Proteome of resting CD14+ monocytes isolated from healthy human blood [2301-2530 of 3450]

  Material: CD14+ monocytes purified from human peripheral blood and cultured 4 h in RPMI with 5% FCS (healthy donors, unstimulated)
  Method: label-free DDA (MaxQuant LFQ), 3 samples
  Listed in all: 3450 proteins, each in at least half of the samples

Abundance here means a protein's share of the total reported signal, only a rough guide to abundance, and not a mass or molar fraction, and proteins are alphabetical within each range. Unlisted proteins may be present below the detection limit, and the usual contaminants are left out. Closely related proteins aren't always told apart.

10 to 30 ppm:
  ACAP1
  ACOT13
  ACOX1
  ACTR10
  AGA
  AKAP8L
  APAF1
  ARHGEF7
  ARRB1
  ARRB2
  ASH2L
  ATP13A1
  BOP1
  BROX
  BZW2
  C11orf68
  C19orf53
  CA2
  CCDC91
  CDK5RAP3
  CHAMP1
  CISD1
  CMC1
  COASY
  COMMD8
  COQ5
  CR1
  CREBBP
  CTBP1
  CTNND1
  CWF19L1
  CYC1
  DBT
  DCTN6
  DCUN1D1
  DDX24
  DENND4B
  DICER1
  DNAJC19
  DNPEP
  DTD1
  EEFSEC
  EIF2B1
  EIF4G3
  EMC7
  EMC8
  ETFDH
  EXOC4
  F11R
  FADD
  FDXR
  FOXK1
  GLRX5
  GMPPA
  GNG2
  GOLGA2
  GOLGA5
  HDDC2
  HDHD2
  HIBADH
  HOMER3
  HPSE
  IMPA1
  IMPA2
  IRGQ
  ISCA2
  JUND
  KCMF1
  KPNA6
  LAMP2
  LHPP
  LILRA5
  MAD1L1
  MAP2K4
  MARCKSL1
  MARK2
  MCAT
  MCM2
  METTL26
  MICOS13
  MMRN1
  MORC3
  MPEG1
  MRPL2
  MRPL45
  MRPL55
  MTMR3
  MYCBP2
  MYL9
  MYO5A
  NCAPD2
  NDUFA1
  NDUFA8
  NDUFB7
  NEK7
  NEMF
  NFKBIE
  NOP16
  NPTN
  NT5C2
  NUP54
  NUP58
  OGA
  OSBPL11
  OTUD6B
  PARVB
  PCBD1
  PCF11
  PDHX
  PEX19
  PLAUR
  PPHLN1
  PPID
  PPP4R1
  PRCP
  PRPS2
  PSAP
  PSMD10
  PSMD5
  PSMD8
  RAB27B
  RBBP5
  RBM33
  RGS10
  RHOT2
  RILPL2
  RIPK1
  RNF31
  RNMT
  RRP8
  SAMM50
  SCAF4
  SCRIB
  SDHB
  SEC24D
  SEC61G
  SELENOO
  SLC25A1
  SNX9
  SPAG7
  SPAST
  SPTLC2
  SRA1
  STK26
  STX10
  STX3
  SYNRG
  TBC1D22A
  TBC1D9B
  TECR
  TERF2
  TEX264
  TFEB
  TIMM50
  TIPRL
  TMA16
  TMEM43
  TOMM20
  TPPP3
  TRADD
  TRAFD1
  TRMT112
  UBA3
  UBA52
  UBQLN2
  UQCRQ
  VAMP2
  VIPAS39
  VPS18
  VPS41
  WAPL
  WASHC5
  WBP11
  WBP2
  WDR44
  WIPI2
  YBX3
  ZNF22
  ZNF706

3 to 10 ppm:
  Abce1
  ACTR5
  AP2M1
  ARF4
  ARFGEF1
  BCL10
  BLOC1S5
  CALU
  CASP4
  CC2D1A
  CCDC43
  CCDC9
  CDKN2AIPNL
  CLMN
  CNOT2
  COA6
  COQ8A
  DDX50
  DIDO1
  EIF2B3
  EXOC6
  FXR2
  GCSH
  GMDS
  GNAS
  GPS1
  IFI30
  IRAK4
  LEO1
  MAP3K7
  NAT10
  NAXE
  NUP62
  PLCB3
  PPP2R5D
  PPP3CB
  PSME3IP1
  RAB4B
  RECQL
  SEC63
  SLC25A13
  SS18
  TAF4
  THYN1
  TIGAR
  TIMM10
  TMSB15B/TMSB15A
  TP53I3
  TRAPPC8
  USP47
  ZBTB7B